**Bos taurus DNAJA3 (DnaJ (Hsp40) homolog, subfamily A, member 3) [A0A3Q1N9H8]**

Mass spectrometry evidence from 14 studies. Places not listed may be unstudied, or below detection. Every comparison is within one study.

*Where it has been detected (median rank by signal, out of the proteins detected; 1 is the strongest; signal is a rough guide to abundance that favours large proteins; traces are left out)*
• embryo | #290 of 1700 (1 study)
• 4-6 cell embryo | #290 of 1600 (1 study)
• 8-12 cell embryo | #310 of 1600 (1 study)
• oocytes | #380 of 840 (1 study)
• sperm | #640 of 1700 (3 studies, 350 to 700)
• myoblasts | #1200 of 4800 (1 study)
• arcuate nucleus | #1300 of 4300 (1 study)
• blastocyst | #1100 of 2200 (2 studies, 940 to 1300)
• kidney | #1800 of 5200 (1 study)
• cumulus cells | #1200 of 2100 (1 study)
• rumen epithelium | #2100 of 3000 (1 study)
• testis | #2700 of 4400 (1 study)

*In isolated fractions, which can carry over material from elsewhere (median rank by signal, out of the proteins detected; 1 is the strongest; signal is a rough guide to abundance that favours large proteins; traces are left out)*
• heart, mitochondria | #480 of 3500 (1 study)